## Protein content of chloroplasts isolated from Arabidopsis thaliana Col-0 grown under medium light (rows 1–152 of 3657)

Chloroplasts were isolated from Arabidopsis thaliana Col-0 plants grown under medium light, and their proteins were measured by label-free mass spectrometry. The study uses this condition as a reference for how the chloroplast and thylakoid proteome adjusts to different light regimes.

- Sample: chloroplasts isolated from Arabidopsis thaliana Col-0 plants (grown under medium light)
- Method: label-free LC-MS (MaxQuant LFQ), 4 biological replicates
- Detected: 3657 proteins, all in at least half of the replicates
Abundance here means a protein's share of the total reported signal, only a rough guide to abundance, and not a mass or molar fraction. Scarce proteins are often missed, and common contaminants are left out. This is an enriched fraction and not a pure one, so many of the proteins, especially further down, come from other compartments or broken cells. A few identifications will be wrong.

- psbH Photosystem II reaction center protein H [P56780]; 2.6%, known location: plastid and chloroplast
- atpB ATP synthase subunit beta, chloroplastic [P19366]; 2.4%, known location: plastid and chloroplast
- neoAT4G02770.11; 2%
- PSBO1 Oxygen-evolving enhancer protein 1-1, chloroplastic [P23321]; 1.9%, known location: plastid and chloroplast
- psaA Photosystem I P700 chlorophyll a apoprotein A1 [P56766]; 1.9%, known location: plastid and chloroplast
- psbB Photosystem II CP47 reaction center protein [P56777]; 1.9%, known location: plastid and chloroplast
- psbC Photosystem II CP43 reaction center protein [P56778]; 1.8%, known location: plastid and chloroplast
- PSAE1 Photosystem I reaction center subunit IV A, chloroplastic [Q9S831]; 1.7%, known location: plastid and chloroplast
- LHCB5 Chlorophyll a-b binding protein CP26, chloroplastic [Q9XF89]; 1.3%, known location: plastid and chloroplast
- atpA ATP synthase subunit alpha, chloroplastic [P56757]; 1.2%, known location: plastid and chloroplast
- AT1G15820.1 light harvesting complex photosystem II subunit 6; 0.96%
- AT4G32260 PIGMENT DEFECTIVE 334; 0.96%
- rbcL Ribulose bisphosphate carboxylase large chain [O03042]; 0.92%, known location: plastid and chloroplast
- psbD Photosystem II D2 protein [P56761]; 0.89%, known location: plastid and chloroplast
- RCA Ribulose bisphosphate carboxylase/oxygenase activase, chloroplastic [P10896]; 0.88%, known location: plastid and chloroplast
- LHCB1.3 Chlorophyll a-b binding protein 1, chloroplastic [P04778]; 0.86%, known location: plastid and chloroplast
- petA Cytochrome f [P56771]; 0.79%, known location: plastid and chloroplast
- PSAF Photosystem I reaction center subunit III, chloroplastic [Q9SHE8]; 0.76%, known location: plastid and chloroplast
- LHCA3 Photosystem I chlorophyll a/b-binding protein 3-1, chloroplastic [Q9SY97]; 0.76%, known location: plastid and chloroplast
- neoAT4G09650.11; 0.75%
- LHCB4.1 Chlorophyll a-b binding protein CP29.1, chloroplastic [Q07473]; 0.71%, known location: plastid and chloroplast
- PSBP1 Oxygen-evolving enhancer protein 2-1, chloroplastic [Q42029]; 0.69%, known location: plastid and chloroplast
- psbA Photosystem II protein D1 [P83755]; 0.67%, known location: plastid and chloroplast
- PSBO2 Oxygen-evolving enhancer protein 1-2, chloroplastic [Q9S841]; 0.66%, known location: plastid and chloroplast
- petC Cytochrome b6-f complex iron-sulfur subunit, chloroplastic [Q9ZR03]; 0.66%, known location: plastid and chloroplast
- PSAG Photosystem I reaction center subunit V, chloroplastic [Q9S7N7]; 0.57%, known location: plastid and chloroplast
- FTSH1 ATP-dependent zinc metalloprotease FTSH 1, chloroplastic [Q39102]; 0.56%, known location: plastid and chloroplast
- PSAD2 Photosystem I reaction center subunit II-2, chloroplastic [Q9SA56]; 0.54%, known location: plastid and chloroplast
- ATPC1 ATP synthase gamma chain 1, chloroplastic [Q01908]; 0.52%, known location: plastid and chloroplast
- At1g07930 GTP binding Elongation factor Tu family protein [AT1G07930]; 0.5%
- LOX2 Lipoxygenase 2, chloroplastic [P38418]; 0.49%, known location: plastid and chloroplast
- PSAL Photosystem I reaction center subunit XI, chloroplastic [Q9SUI4]; 0.48%, known location: plastid and chloroplast
- AT3G63160.1 outer envelope protein 6; 0.47%
- psaB Photosystem I P700 chlorophyll a apoprotein A2 [P56767]; 0.44%, known location: plastid and chloroplast
- atpF ATP synthase subunit b, chloroplastic [P56759]; 0.43%, known location: plastid and chloroplast
- At2g27730 Uncharacterized protein At2g27730, mitochondrial [Q9ZUX4]; 0.4%, known location: mitochondrion
- PSBS Photosystem II 22 kDa protein, chloroplastic [Q9XF91]; 0.4%, known location: plastid and chloroplast
- psaC Photosystem I iron-sulfur center [P62090]; 0.39%, known location: plastid and chloroplast
- neoAT1G74730.11 transmembrane protein%2C putative (DUF1118); 0.39%
- PSB27-1 Photosystem II repair protein PSB27-H1, chloroplastic [Q9LR64]; 0.37%, known location: plastid and chloroplast
- CPN60 Chaperonin CPN60, mitochondrial [P29197]; 0.37%, known location: mitochondrion
- CAS Calcium sensing receptor, chloroplastic [Q9FN48]; 0.35%, known location: plastid and chloroplast
- STR4 Rhodanese-like domain-containing protein 4, chloroplastic [Q9M158]; 0.34%, known location: plastid and chloroplast
- FTSH2 ATP-dependent zinc metalloprotease FTSH 2, chloroplastic [O80860]; 0.33%, known location: plastid and chloroplast
- FBA1 Fructose-bisphosphate aldolase 1, chloroplastic [Q9SJU4]; 0.33%, known location: plastid and chloroplast
- PLAT1 PLAT domain-containing protein 1 [O65660]; 0.33%, known location: endoplasmic reticulum and plastid
- LHCA4 Chlorophyll a-b binding protein 4, chloroplastic [P27521]; 0.33%, known location: plastid and chloroplast
- AT1G71240 chromosome-partitioning protein%2C putative (DUF639); 0.31%, found in 3 of 4
- MPT3 Mitochondrial phosphate carrier protein 3, mitochondrial [Q9FMU6]; 0.3%, known location: mitochondrion
- At5g08690/At5g08670/At5g08680 ATP synthase subunit beta-2, mitochondrial [P83484]; 0.29%, known location: mitochondrion
- neoAT5G66190.11; 0.28%
- GDCST Aminomethyltransferase, mitochondrial [O65396]; 0.28%, known location: mitochondrion
- psbE Cytochrome b559 subunit alpha [P56779]; 0.27%, known location: plastid and chloroplast
- CURT1A Protein CURVATURE THYLAKOID 1A, chloroplastic [O04616]; 0.27%, known location: plastid and chloroplast
- At1g54780 UPF0603 protein At1g54780, chloroplastic [Q9ZVL6]; 0.26%, known location: plastid and chloroplast
- neoAT5G08050.11 wiskott-aldrich syndrome family protein%2C putative (DUF1118); 0.26%
- neoAT2G23670.11 homolog of Synechocystis YCF37; 0.26%
- AOC2 Allene oxide cyclase 2, chloroplastic [Q9LS02]; 0.26%, known location: plastid and chloroplast
- RPL12C/RPL12A Large ribosomal subunit protein bL12cx [P36212]; 0.26%, known location: plastid and chloroplast
- SHM1 Serine hydroxymethyltransferase 1, mitochondrial [Q9SZJ5]; 0.26%, known location: mitochondrion and cytoplasm
- PTAC16 Protein PLASTID TRANSCRIPTIONALLY ACTIVE 16, chloroplastic [Q9STF2]; 0.25%, known location: plastid and chloroplast
- petB Cytochrome b6 [P56773]; 0.25%, known location: plastid and chloroplast
- APXT L-ascorbate peroxidase T, chloroplastic [Q42593]; 0.25%, known location: plastid and chloroplast
- AVP1 Pyrophosphate-energized vacuolar membrane proton pump 1 [P31414]; 0.25%, known location: vacuole and endosome membrane
- atpE ATP synthase epsilon chain, chloroplastic [P09468]; 0.25%, known location: plastid and chloroplast
- OEP161 Outer envelope pore protein 16-1, chloroplastic [Q9ZV24]; 0.25%, known location: plastid and chloroplast
- CURT1B Protein CURVATURE THYLAKOID 1B, chloroplastic [Q8LCA1]; 0.24%, known location: plastid and chloroplast
- PGK1 Phosphoglycerate kinase 1, chloroplastic [Q9LD57]; 0.24%, known location: plastid and chloroplast
- TIC62 Protein TIC 62, chloroplastic [Q8H0U5]; 0.23%, known location: plastid and chloroplast
- AT3G12345 FKBP-type peptidyl-prolyl cis-trans isomerase; 0.23%
- AT5G02160 transmembrane protein; 0.23%
- GLDP1 Glycine dehydrogenase (decarboxylating) 1, mitochondrial [Q94B78]; 0.23%, known location: mitochondrion
- neoAT5G17170.11 enhancer of sos3-1; 0.23%
- psbL Photosystem II reaction center protein L [P60129]; 0.23%, known location: plastid and chloroplast
- LIL3.1 Light-harvesting complex-like protein 3 isotype 1, chloroplastic [Q9SYX1]; 0.23%, known location: plastid and chloroplast
- RBG7 Glycine-rich RNA-binding protein 7 [Q03250]; 0.21%, known location: cytoplasm and nucleus
- PSBQ1 Oxygen-evolving enhancer protein 3-1, chloroplastic [Q9XFT3]; 0.21%, known location: plastid and chloroplast
- LPD1 Dihydrolipoyl dehydrogenase 1, mitochondrial [Q9M5K3]; 0.2%, known location: mitochondrion
- AT3G47070 thylakoid soluble phosphoprotein; 0.19%
- At5g47030 ATP synthase subunit delta', mitochondrial [Q96252]; 0.19%, known location: mitochondrion
- BCA2 Beta carbonic anhydrase 2, chloroplastic [P42737]; 0.18%, known location: plastid and chloroplast
- LHCB4.2 Chlorophyll a-b binding protein CP29.2, chloroplastic [Q9XF88]; 0.18%, known location: plastid and chloroplast
- BGLU18 Beta-D-glucopyranosyl abscisate beta-glucosidase [Q9SE50]; 0.18%, known location: endoplasmic reticulum
- AOC1 Allene oxide cyclase 1, chloroplastic [Q9LS03]; 0.18%, known location: plastid and chloroplast
- neoAT4G38970.11; 0.17%
- LFNR2 Ferredoxin--NADP reductase, leaf isozyme 2, chloroplastic [Q8W493]; 0.17%, known location: plastid and chloroplast
- At2g34460 Uncharacterized protein At2g34460, chloroplastic [Q8H124]; 0.17%, known location: plastid and chloroplast
- neoAT5G42650.11; 0.16%
- PSAN Photosystem I reaction center subunit N, chloroplastic [P49107]; 0.16%, known location: plastid and chloroplast
- THF1 Protein THYLAKOID FORMATION 1, chloroplastic [Q9SKT0]; 0.16%, known location: plastid and chloroplast
- PGRL1A PGR5-like protein 1A, chloroplastic [Q8H112]; 0.15%, known location: plastid and chloroplast
- PORB Protochlorophyllide reductase B, chloroplastic [P21218]; 0.15%, known location: plastid and chloroplast
- AT1G21500 (thale cress) hypothetical protein; 0.15%
- ACT7 Actin-7 [P53492]; 0.15%, known location: cytoplasm and cytoskeleton
- At1g07660 Histone H4 [P59259]; 0.15%, known location: nucleus and chromosome
- HSP70-1 Heat shock 70 kDa protein 1 [P22953]; 0.15%, known location: cytoplasm and cytosol
- neoAT2G20260.11; 0.14%
- AT1G71500 PhotoSystem B protein 33; 0.14%
- TUFA Elongation factor Tu, chloroplastic [P17745]; 0.14%, known location: plastid and chloroplast
- At5g59910 Histone H2B.11 [P40283]; 0.14%, known location: nucleus and chromosome
- PHS2 Alpha-glucan phosphorylase 2, cytosolic [Q9SD76]; 0.14%, known location: cytoplasm
- GLN2 Glutamine synthetase, chloroplastic/mitochondrial [Q43127]; 0.14%, known location: plastid and chloroplast
- At2g21870 Probable ATP synthase 24 kDa subunit, mitochondrial [Q9SJ12]; 0.14%, known location: mitochondrion
- JAL23 Jacalin-related lectin 23 [O80948]; 0.14%
- PEX11D Peroxisomal membrane protein 11D [O80845]; 0.14%, known location: peroxisome
- rpl22 Large ribosomal subunit protein uL22c [P56795]; 0.14%, known location: plastid and chloroplast
- GRF10 14-3-3-like protein GF14 epsilon [P48347]; 0.13%, known location: nucleus and cytoplasm
- GDH1 Glycine cleavage system H protein 1, mitochondrial [P25855]; 0.13%, known location: mitochondrion
- TL29 Thylakoid lumenal 29 kDa protein, chloroplastic [P82281]; 0.13%, known location: plastid and chloroplast
- BIP2 Heat shock 70 kDa protein BIP2 [Q39043]; 0.13%, known location: endoplasmic reticulum and nucleus
- CP29B RNA-binding protein CP29B, chloroplastic [Q9ZUU4]; 0.13%, known location: plastid and chloroplast
- BCA1 Beta carbonic anhydrase 1, chloroplastic [P27140]; 0.13%, known location: plastid and chloroplast
- RUB2/RUB1 Ubiquitin-NEDD8-like protein RUB2 [Q8RUC6]; 0.13%, known location: cytoplasm and nucleus
- ESM1 GDSL esterase/lipase ESM1 [Q9LJG3]; 0.13%, known location: secreted
- neoAT5G37360.11 LOW protein: ammonium transporter 1-like protein; 0.13%
- CAT3 Catalase-3 [Q42547]; 0.12%, known location: peroxisome
- STY17 Serine/threonine-protein kinase STY17 [Q8RWL6]; 0.12%, known location: cytoplasm and cytosol
- SCPL35 Serine carboxypeptidase-like 35 [Q9LEY1]; 0.12%, known location: secreted
- neoAT5G07020.11; 0.12%
- VHA-A V-type proton ATPase catalytic subunit A [O23654]; 0.12%, known location: vacuole
- petD Cytochrome b6-f complex subunit 4 [P56774]; 0.12%, known location: plastid and chloroplast
- CAC3 Acetyl-coenzyme A carboxylase carboxyl transferase subunit alpha, chloroplastic [Q9LD43]; 0.12%, known location: plastid and chloroplast
- At1g30230 Elongation factor 1-delta 1 [P48006]; 0.12%
- PRXQ Peroxiredoxin Q, chloroplastic [Q9LU86]; 0.11%, known location: plastid and chloroplast
- At1g57720 Probable elongation factor 1-gamma 2 [Q9FVT2]; 0.11%
- AT2G21960 transmembrane protein; 0.11%
- ATPC ATP synthase subunit gamma, mitochondrial [Q96250]; 0.11%, known location: mitochondrion
- CHLM Magnesium protoporphyrin IX methyltransferase, chloroplastic [Q9SW18]; 0.11%, known location: plastid and chloroplast
- CLPC1 Chaperone protein ClpC1, chloroplastic [Q9FI56]; 0.11%, known location: plastid and chloroplast
- APX3 L-ascorbate peroxidase 3 [Q42564]; 0.11%, known location: peroxisome and glyoxysome membrane
- DTC Mitochondrial dicarboxylate/tricarboxylate transporter DTC [Q9C5M0]; 0.11%, known location: mitochondrion
- AT2G34430.1 light-harvesting chlorophyll-protein complex II subunit B1,LIGHT-HARVESTING CHLOROPHYLL-PROTEIN COMPLEX II SUBUNIT B1; 0.11%
- GAPC2 Glyceraldehyde-3-phosphate dehydrogenase GAPC2, cytosolic [Q9FX54]; 0.11%, known location: cytoplasm and nucleus
- At5g13450 ATP synthase subunit O, mitochondrial [Q96251]; 0.11%, known location: mitochondrion
- RPL9 Large ribosomal subunit protein bL9c [P25864]; 0.11%, known location: plastid and chloroplast
- RGGC RGG repeats nuclear RNA binding protein C [Q9LVT8]; 0.11%, known location: nucleus and cytoplasm
- TPT Triose phosphate/phosphate translocator TPT, chloroplastic [Q9ZSR7]; 0.11%, known location: plastid and chloroplast
- PAP3 Probable plastid-lipid-associated protein 3, chloroplastic [O82291]; 0.11%, known location: plastid and chloroplast
- At4g02530 Thylakoid lumenal 16.5 kDa protein, chloroplastic [O22773]; 0.11%, known location: plastid and chloroplast
- PYG7 Tetratricopeptide repeat domain-containing protein PYG7, chloroplastic [B9DHG0]; 0.11%, known location: plastid and chloroplast
- CRD1 Magnesium-protoporphyrin IX monomethyl ester [oxidative] cyclase, chloroplastic [Q9M591]; 0.1%, known location: plastid and chloroplast
- At3g52300 ATP synthase subunit d, mitochondrial [Q9FT52]; 0.1%, known location: mitochondrion
- VHA-G1 V-type proton ATPase subunit G1 [O82628]; 0.1%, known location: cell membrane and vacuole
- FTSH5 ATP-dependent zinc metalloprotease FTSH 5, chloroplastic [Q9FH02]; 0.1%, known location: plastid and chloroplast
- BOU Mitochondrial carnitine/acylcarnitine carrier-like protein [Q93XM7]; 0.1%, known location: mitochondrion
- AT5G38660 ACCLIMATION OF PHOTOSYNTHESIS TO ENVIRONMENT; 0.1%
- MPPbeta Probable mitochondrial-processing peptidase subunit beta, mitochondrial [Q42290]; 0.1%, known location: mitochondrion
- GLO2 Glycolate oxidase 2 [Q9LRS0]; 0.1%, known location: peroxisome
- HTR4/HTR2 Histone H3.3 [P59169]; 0.1%, known location: nucleus and chromosome
- RPS1 Small ribosomal subunit protein bS1c [Q93VC7]; 0.1%, known location: plastid and chloroplast
- At4g13500 transmembrane protein [AT4G13500]; 0.1%
- PETs Polyprotein of EF-Ts, chloroplastic [Q9SZD6]; 0.1%, known location: plastid and chloroplast

The most abundant proteins are the core subunits of the thylakoid photosynthetic machinery: photosystem II (psbH, CP47, CP43, D1, D2, PsbO), photosystem I (PsaA, PsaB, PsaE, PsaF), ATP synthase, cytochrome b6f and the light-harvesting antennae, alongside the Rubisco large subunit and Rubisco activase. Mitochondrial proteins such as chaperonin CPN60 and At2g27730 are also fairly high, so the isolated chloroplasts carry some mitochondrial material.